LOC541780 – Chaperone protein ClpB1 in Zea mays [C0PDC7]

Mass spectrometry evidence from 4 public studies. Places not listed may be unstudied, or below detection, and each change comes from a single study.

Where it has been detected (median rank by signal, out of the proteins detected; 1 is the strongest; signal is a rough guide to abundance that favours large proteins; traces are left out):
embryo [#1100 of 1700 (1 study)]

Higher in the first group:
mature embryo vs immature embryo, in mature zygotic embryos of maize Tuxpeño VS-535 vs immature zygotic embryos of maize Tuxpeño VS-535: 5.6× (n=3)
water stress vs well-watered, in leaves of drought-sensitive popcorn inbred line L61 (Zea mays var. everta): 1.7× (n=3)
PEG osmotic stress vs control in tolerant line, in leaves of popcorn maize seedlings of the osmotic-tolerant inbred line 1824-2: 2.3× (n=3)
PEG osmotic stress vs control in sensitive line, in leaves of popcorn maize seedlings of the osmotic-sensitive inbred line 1877-3: 6.7× (n=3)

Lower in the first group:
drought (40% field capacity) vs ambient moisture (80% field capacity), both with autoclaved inoculum, in roots of greenhouse-grown maize plants inoculated with Andropogon virginicus soil rhizobiota: 1.8× (n=3)
live vs autoclaved Andropogon inoculum, both under ambient moisture, in roots of greenhouse-grown maize plants inoculated with Andropogon virginicus soil rhizobiota: 5.4× (n=3)